# Rhodotorula toruloides Moybdenum cofactor oxidoreductase (RHTO_08169)

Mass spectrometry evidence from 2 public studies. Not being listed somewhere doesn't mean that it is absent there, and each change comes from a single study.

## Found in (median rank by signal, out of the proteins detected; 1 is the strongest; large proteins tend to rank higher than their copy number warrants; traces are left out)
cultured cells | #1800 of 2800 (1 study)

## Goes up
120 h stationary phase vs 48 h exponential phase, in Rhodotorula toruloides cells grown on xylose in batch bioreactors: 1.8-fold (n=3)
168 h late stationary phase vs 48 h exponential phase, in Rhodotorula toruloides cells grown on xylose in batch bioreactors: 2.4-fold (n=3)

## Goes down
adapted strain with 20 mmol/L H2O2 (171 h) vs parental strain without H2O2 (168 h), both in late stationary phase, in Rhodotorula toruloides cells grown on xylose in batch bioreactors: 1.8-fold (n=3)